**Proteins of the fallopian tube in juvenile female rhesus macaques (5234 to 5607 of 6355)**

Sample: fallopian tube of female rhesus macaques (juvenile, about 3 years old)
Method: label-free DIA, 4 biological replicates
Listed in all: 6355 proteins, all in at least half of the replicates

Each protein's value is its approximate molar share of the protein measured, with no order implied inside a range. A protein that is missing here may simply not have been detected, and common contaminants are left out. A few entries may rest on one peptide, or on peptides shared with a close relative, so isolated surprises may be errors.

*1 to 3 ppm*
A0A0H4LDV5, Immunglobulin light chain variable region
A0A1D5Q118
A0A1D5Q2R3
A0A1D5Q3T3
A0A1D5Q442
A0A1D5Q5H7
A0A1D5Q699
A0A1D5Q6A8
A0A1D5Q6R0
A0A1D5Q7P1
A0A1D5Q7X9
A0A1D5Q8D4
A0A1D5Q8Z2
A0A1D5Q8Z9
A0A1D5QCY0
A0A1D5QG13
A0A1D5QGK1
A0A1D5QH38
A0A1D5QHM2
A0A1D5QII0
A0A1D5QIY5
A0A1D5QKH5
A0A1D5QL92
A0A1D5QLZ3
A0A1D5QMD4
A0A1D5QMX7
A0A1D5QN59
A0A1D5QPQ1
A0A1D5QQR8
A0A1D5QRE4
A0A1D5QUB1
A0A1D5QV26
A0A1D5QVJ3
A0A1D5QY03
A0A1D5R473
A0A1D5R4X3
A0A1D5R5G0
A0A1D5R603
A0A1D5R6Q4
A0A1D5R801
A0A1D5R9W6
A0A1D5RAN0
A0A1D5RAT4
A0A1D5RC11
A0A1D5RCQ1
A0A1D5RDC3
A0A1D5RF47
A0A1D5RIC7
A2ICG4, Prominin-1
ABCB4, ATP binding cassette subfamily B member 4
ACACB, acetyl-CoA carboxylase
ACSL4, long-chain-fatty-acid--CoA ligase
ADAMTS5, A disintegrin and metalloproteinase with thrombospondin motifs 5
ADCY5, Adenylate cyclase type 5
ADORA2A, Cytospin-A
ADPGK, ADP-dependent glucokinase
AHR, Aryl hydrocarbon receptor
AKAP13, A-kinase anchor protein 13
ALG10, Dol-P-Glc:Glc(2)Man(9)GlcNAc(2)-PP-Dol alpha-1,2-glucosyltransferase
ALG13, UDP-N-acetylglucosamine transferase subunit ALG13
ANAPC4, Anaphase-promoting complex subunit 4
APAF1, Apoptotic protease-activating factor 1
ARFRP1, ADP-ribosylation factor-related protein 1
ARHGEF18, Rho guanine nucleotide exchange factor 18 isoform b
ARHGEF40, Rho guanine nucleotide exchange factor 40
ARHGEF6, Rho guanine nucleotide exchange factor 6
ARL13B, ADP ribosylation factor like GTPase 13B
ARMC3, Armadillo repeat containing 3
ARVCF, ARVCF delta catenin family member
ATAT1, Alpha-tubulin N-acetyltransferase 1
B4GALT4, Beta-1,4-galactosyltransferase
BBS2, Bardet-Biedl syndrome 2 protein homolog
BNC2, Basonuclin zinc finger protein 2
BOD1L1, Biorientation of chromosomes in cell division 1 like 1
BPTF, Bromodomain PHD finger transcription factor
BSCL2, Seipin
BTBD2, BTB/POZ domain-containing protein 2
BUD13, BUD13 homolog
CALCOCO2, Calcium-binding and coiled-coil domain-containing protein 2
CALU, Calumenin
CANT1, Soluble calcium-activated nucleotidase 1
CBFB, Core-binding factor subunit beta
CBX6, Chromobox 6
CCDC12, Coiled-coil domain containing 12
CD163, Scavenger receptor cysteine-rich type 1 protein M130
CD276, CD276 antigen
CD38, ADP-ribosyl cyclase/cyclic ADP-ribose hydrolase 1
CDC26, Anaphase-promoting complex subunit CDC26
CDC42EP2, Cdc42 effector protein 2
CDC42EP3, CDC42 effector protein 3
CDK17, cyclin-dependent kinase
CELSR2, Cadherin EGF LAG seven-pass G-type receptor 2
CEP83, Centrosomal protein 83
CEP95, Centrosomal protein 95
CEP97, Centrosomal protein of 97 kDa
CFAP300, Cilia- and flagella-associated protein 300
CFAP418, Cilia- and flagella-associated protein 418
CHCHD1, Coiled-coil-helix-coiled-coil-helix domain containing 1
CLPB, Mitochondrial disaggregase
COLEC12, Collectin-12
COX17, Cytochrome c oxidase copper chaperone
COX3, Cytochrome c oxidase subunit 3
CPD, Carboxypeptidase D
CRACDL, CRACD like
CTSF, Cathepsin F
CTSS, Cathepsin K
CYP39A1, Cytochrome P450 family 39 subfamily A member 1
CYSTM1, Cysteine-rich and transmembrane domain-containing protein 1
DAAM1, Disheveled-associated activator of morphogenesis 1
DAP, Death-associated protein 1
DCP1A, 5'-(N(7)-methylguanosine 5'-triphospho)-[mRNA] hydrolase
DEPTOR, DEP domain-containing mTOR-interacting protein
DHTKD1, 2-oxoadipate dehydrogenase complex component E1
DHX38, RNA helicase
DHX57, Putative ATP-dependent RNA helicase DHX57
DIP2B, Disco interacting B
DIPK2A, Divergent protein kinase domain 2A
DMXL1, DmX-like protein 1
DNAAF3, Dynein axonemal assembly factor 3
DNAAF6, Dynein axonemal assembly factor 6
DNAH6, Dynein axonemal heavy chain 6
DNM3, Dynamin-3
DNMT1, DNA (cytosine-5)-methyltransferase
DNTTIP2, Deoxynucleotidyltransferase terminal interacting protein 2
DPEP2, Dipeptidase
DPP9, dipeptidyl-peptidase IV
DRB, MHC class II antigen
DTX2, E3 ubiquitin-protein ligase
DVL2, Dishevelled segment polarity protein 2
DYNC2LI1, Cytoplasmic dynein 2 light intermediate chain 1
DYNLT5, Dynein light chain Tctex-type family member 5
E2F4, E2F transcription factor 4
EEF2K, Eukaryotic elongation factor 2 kinase
EGFL7, Epidermal growth factor-like protein 7
EGK_01153, Sperm associated antigen 17
EGK_02484, E3 ubiquitin-protein ligase
EGK_02797, tRNA (uracil-5-)-methyltransferase homolog A
EGK_04293, Cilia- and flagella-associated protein 251
EGK_04467, CD302 antigen
EGK_06328, Tetraspanin
EGK_07243, Ribosomal RNA-processing protein 14/surfeit locus protein 6 C-terminal domain-containing protein
EGK_07271, EF-hand domain-containing protein
EGK_07686, ADAMTS-like protein 1
EGK_08279, EPS-15-interacting protein 2
EGK_08372, Cytokine receptor-like factor 3
EGK_08966, ATP synthase peripheral stalk subunit d, mitochondrial
EGK_09273, von Willebrand factor A domain-containing protein 8
EGK_09382, Bis(monoacylglycero)phosphate synthase CLN5
EGK_09576, GATA-binding factor 6
EGK_10584, Small ribosomal subunit protein uS12m
EGK_11120, Paternally-expressed gene 3 protein
EGK_11950, Intraflagellar transport protein 80 homolog
EGK_12557, Centrosomal protein of 110 kDa
EGK_12662, HIRA-interacting protein 3
EGK_13296, GC-rich sequence DNA-binding factor 1
EGK_13865, Dynein axonemal heavy chain 11
EGK_15697, Ovarian zinc finger protein
EGK_16258, Aspartylglucosaminidase
EGK_18338, Tetratricopeptide repeat protein 9A
EGK_18630, Ig-like domain-containing protein
EGK_20087, Protein FAM160B1
EGK_20776, Myelin proteolipid protein
ENPP6, Glycerophosphocholine cholinephosphodiesterase ENPP6
EPHB3, Ephrin type-B receptor 3
EXOG, Nuclease EXOG, mitochondrial
F6PV79
F6QVS5
F6QXH9
F6R478
F6RYI5
F6T840
F6TME5
F6UMF0
F6V9D2
F6VE23
F6VEP0
F6VNP2
F6WRA7
F6YYX4
F7A8L9
F7AHN7
F7CH76
F7EJ81
F7FG46, Thioredoxin domain-containing protein 12
F7G890
F7GAS4
F7GSG4
F7GUZ8
F7HDP8
F7HK15
F7HP86, Zinc finger and BTB domain-containing protein 20
FAIM, Fas apoptotic inhibitory molecule 1
FAM107B, Family with sequence similarity 107 member B
FAM114A2, Protein FAM114A2
FAM118A, Family with sequence similarity 118 member A
FAM151B, Family with sequence similarity 151 member B
FAM221A, Protein FAM221A
FBLIM1, Filamin-binding LIM protein 1
FBXO7, F-box only protein 7
FBXW9, F-box/WD repeat-containing protein 9
FGGY, FGGY carbohydrate kinase domain containing
FIP1L1, Platelet-derived growth factor receptor alpha
FOCAD, Focadhesin
FREM2, FRAS1-related extracellular matrix protein 2
FRG1, Protein FRG1
FRY, FRY microtubule binding protein
G7MLU9
GALNT1, Polypeptide N-acetylgalactosaminyltransferase
GCC2, GRIP and coiled-coil domain containing 2
GGH, folate gamma-glutamyl hydrolase
GNAZ, Guanine nucleotide-binding protein G(z) subunit alpha
GPC6, Glypican 6
GPM6B, Glycoprotein M6B
GPN1, GPN-loop GTPase
GRIP1, Glutamate receptor interacting protein 1
GRIPAP1, GRIP1 associated protein 1
GULP1, PTB domain-containing engulfment adapter protein 1
HECTD3, E3 ubiquitin-protein ligase HECTD3
HHATL, Coiled-coil domain containing 13
HSPA13, Heat shock 70 kDa protein 13
HTRA1, Serine protease HTRA1
IFRD2, Interferon-related developmental regulator 2
IGHMBP2, DNA-binding protein SMUBP-2
IL16, Pro-interleukin-16
INTS2, Integrator complex subunit 2
IPO13, Importin-13
IQCG, IQ motif containing G
ITGB2, Integrin beta
ITGB3, Integrin beta
ITGB5, Integrin beta
ITPK1, Inositol-tetrakisphosphate 1-kinase
ITPRID2, ITPR interacting domain containing 2
JAM2, Junctional adhesion molecule B
KCNAB2, Voltage-gated potassium channel subunit beta-2
LCA5, Lebercilin LCA5
LDAH, Lipid droplet-associated hydrolase
LLPH, Protein LLP homolog
LOC100425060, Single Ig IL-1-related receptor
LPCAT1, Lysophosphatidylcholine acyltransferase 1
LRCH4, Leucine-rich repeat and calponin homology domain-containing protein 4
LRRC45, Leucine-rich repeat-containing protein 45
MALT1, Paracaspase
Mamu-DPB1, MHC class II antigen
MAN1A1, alpha-1,2-Mannosidase
MAP4K4, non-specific serine/threonine protein kinase
MAST4, non-specific serine/threonine protein kinase
MBLAC1, Metallo-beta-lactamase domain-containing protein 1
MCM5, DNA replication licensing factor MCM5
MDH1B, Putative malate dehydrogenase 1B
MED30, Mediator of RNA polymerase II transcription subunit 30
MED8, Mediator of RNA polymerase II transcription subunit 8
MFN1, Mitofusin 1
MGME1, Mitochondrial genome maintenance exonuclease 1
MGP, Matrix Gla protein
MIER1, Mesoderm induction early response protein 1
MMP7, Matrix metallopeptidase 7
MON2, Protein MON2 homolog
MOSPD1, Motile sperm domain-containing protein 1
MRPL36, Ribosomal protein
MRPS35, 28S ribosomal protein S35, mitochondrial isoform 1
MTMR12, Myotubularin-related protein 12
MVD, Diphosphomevalonate decarboxylase
MXRA8, Matrix remodeling-associated protein 8
MYL2, Myosin light chain 2
N4BP1, NEDD4-binding protein 1
NAA30, N-alpha-acetyltransferase 30
NEDD4L, E3 ubiquitin-protein ligase NEDD4-like
NEO1, Neogenin
NF2, NF2, moesin-ezrin-radixin like (MERLIN) tumor suppressor
NHSL2, NHS like 2
NOC4L, Nucleolar complex associated 4 homolog
NOSTRIN, Nitric oxide synthase trafficking
P3H3, procollagen-proline 3-dioxygenase
PAF1, RNA polymerase II-associated factor 1 homolog
PARP2, Poly [ADP-ribose] polymerase
PCYOX1L, Prenylcysteine oxidase 1 like
PDE4C, Phosphodiesterase
PDLIM2, PDZ and LIM domain protein 2
PELO, Protein pelota homolog
PEX5, Peroxisomal targeting signal 1 receptor
PIGK, GPI-anchor transamidase
PIGO, GPI ethanolamine phosphate transferase 3, catalytic subunit
PIGX, Phosphatidylinositol-glycan biosynthesis class X protein
PLCB4, 1-phosphatidylinositol 4,5-bisphosphate phosphodiesterase
PLVAP, Plasmalemma vesicle associated protein
POC1A, POC1 centriolar protein homolog A
POC1B, POC1 centriolar protein homolog B
POLR2M, DNA-directed RNA polymerase II subunit GRINL1A
PPIC, Peptidyl-prolyl cis-trans isomerase
PRMT9, Protein arginine N-methyltransferase 9
PROS1, Vitamin K-dependent protein S
PTPN12, Tyrosine-protein phosphatase non-receptor type 12
PTPRS, Receptor-type tyrosine-protein phosphatase S
PXDC1, PX domain containing 1
RAB11FIP2, Rab11 family-interacting protein 2
RAI1, Retinoic acid induced 1
RALGAPA1, Ral GTPase activating protein catalytic subunit alpha 1
RANGRF, Ran guanine nucleotide release factor
RBM27, RNA-binding protein 27
RDH5, Biogenesis of lysosome-related organelles complex 1 subunit 1
RERE, Arginine-glutamic acid dipeptide repeats protein
RGS10, Regulator of G protein signaling 10
RNASEH2A, Ribonuclease
RND3, Rho-related GTP-binding protein RhoE
RNF123, E3 ubiquitin-protein ligase RNF123
RNF25, Ring finger protein 25
ROGDI, Protein rogdi homolog
RPGRIP1L, Protein fantom
RPS6KA4, non-specific serine/threonine protein kinase
SAMD15, Sterile alpha motif domain containing 15
SCAI, Protein SCAI
SCFD2, Sec1 family domain containing 2
SDAD1, Protein SDA1
SDF2L1, SDF2L1
SDR39U1, Epimerase family protein SDR39U1
SFSWAP, Splicing factor SWAP
SH3BP4, SH3 domain-binding protein 4
SHROOM3, Shroom family member 3
SLC27A2, long-chain-fatty-acid--CoA ligase
SLC33A1, Acetyl-coenzyme A transporter 1
SLC35F6, Solute carrier family 35 member F6
SMOC2, SPARC related modular calcium binding 2
SOS1, SOS Ras/Rac guanine nucleotide exchange factor 1
SOWAHC, Sosondowah ankyrin repeat domain family member C
SPICE1, Spindle and centriole-associated protein 1
SPTA1, Spectrin alpha chain, erythrocytic 1
SPTB, Spectrin beta chain
SRCAP, Snf2 related CREBBP activator protein
SSU72, RNA polymerase II subunit A C-terminal domain phosphatase SSU72
STAB1, Stabilin-1
STARD13, StAR-related lipid transfer protein 13
STK25, non-specific serine/threonine protein kinase
STX1B, Syntaxin-1B
SUSD2, Sushi domain containing 2
TANC1, Protein TANC1 isoform 1
TAPT1, Transmembrane anterior posterior transformation 1
TBCEL, Tubulin-specific chaperone cofactor E-like protein
TCTE1, Dynein regulatory complex subunit 5
TCTN1, Tectonic family member 1
TECPR2, Tectonin beta-propeller repeat containing 2
TFRC, Transferrin receptor protein 1
TMED1, Transmembrane p24 trafficking protein 1
TMEM238, Transmembrane protein 238
TRAPPC8, Trafficking protein particle complex subunit 8
TRIM26, Tripartite motif-containing protein 26
TRIM32, E3 ubiquitin-protein ligase TRIM32
TRUB1, Pseudouridylate synthase TRUB1
TSEN34, tRNA-splicing endonuclease subunit Sen34
TSPAN14, Tetraspanin
TTC15, Trafficking protein particle complex subunit 12
TTC9C, Tetratricopeptide repeat protein 9C
TUT4, RNA uridylyltransferase
UFSP2, Ufm1-specific protease 2
UNK, RING finger protein unkempt homolog
UQCC1, Ubiquinol-cytochrome c reductase complex assembly factor 1
URB1, URB1 ribosome biosis homolog
USP13, Ubiquitin carboxyl-terminal hydrolase
USP40, Ubiquitin carboxyl-terminal hydrolase 40
UXT, Protein UXT
VAV2, Guanine nucleotide exchange factor VAV2
VGLL4, Vestigial like family member 4
VPS37B, VPS37B subunit of ESCRT-I
VPS8, Vacuolar protein sorting-associated protein 8 homolog
WAPL, Wings apart-like protein homolog
WASHC5, WASH complex subunit 5
WDR11, WD repeat-containing protein 11
WDR7, WD repeat-containing protein 7
WDR70, WD repeat-containing protein 70
WIPF2, WAS/WASL-interacting protein family member 2
YTHDF2, YTH domain-containing family protein
ZBBX, Zinc finger B-box domain containing
ZDHHC13, Palmitoyltransferase
ZGPAT, Zinc finger CCCH-type with G patch domain-containing protein
ZNF362, Zinc finger protein 362